Title: Ubiquinone biosynthesis O-methyltransferase (ubiG), Escherichia coli

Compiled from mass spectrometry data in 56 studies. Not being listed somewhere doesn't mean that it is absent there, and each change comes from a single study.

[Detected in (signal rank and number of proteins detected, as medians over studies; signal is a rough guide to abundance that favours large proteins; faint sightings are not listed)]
cultured cells (Escherichia coli with Escherichia virus T7)  #640 of 2700 (1 study)
cultured cells (Escherichia coli with Piromyces finnis)  #680 of 1600 (1 study)
cultured cells  #780 of 1900 (48 studies, middle half 680 to 970)
cultured cells (Escherichia coli with Eggerthella lenta)  #730 of 1300 (1 study)
cultured cells (Escherichia coli with Escherichia phage hildybeyeler)  #1000 of 2400 (1 study)
biofilm  #1000 of 2100 (2 studies, 840 to 1200)

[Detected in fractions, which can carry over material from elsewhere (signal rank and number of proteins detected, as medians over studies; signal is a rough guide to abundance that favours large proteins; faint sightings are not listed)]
cultured cells, soluble high molecular weight fraction  #440 of 1800 (1 study)
cultured cells, protein aggregates  #670 of 2400 (1 study)

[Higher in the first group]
90 min outgrowth vs stationary phase (0 min), in Escherichia coli K-12 cells growing in LB: 2.3x (n=2)
sdsR deletion vs wild type, in Escherichia coli K-12 MG1655 cells grown in Gutnick minimal medium and nitrogen-starved for 24 h: 1.3x (n=3)
lon E240K suppressor vs rnpA49 parent, both at 30 C, in Escherichia coli K-12 MG1655 cultures: 1.4x (n=2)
lon E240K suppressor vs rnpA49 parent, both at 40 C, in Escherichia coli K-12 MG1655 cultures: 1.8x (n=2)
5x rnpA49 amplification vs rnpA49 parent, both at 40 C, in Escherichia coli K-12 MG1655 cultures: 1.5x (n=2)

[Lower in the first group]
dnaKJ deletion vs wild type, in Escherichia coli MG1655 cells grown in LB: 1.8x (n=2)
Resc4 expression vs natural metC expression, in soluble fraction of E. coli delta metC cells grown in minimal medium to stationary phase: 1.9x (n=3)

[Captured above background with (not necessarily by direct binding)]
DXPS-ABP 1 adduct pull-down vs biotin control, in pull-downs from Escherichia coli MG1655 lysate with immobilized DXPS-ABP 1 adducts: 2.2x (n=3, technical repeats)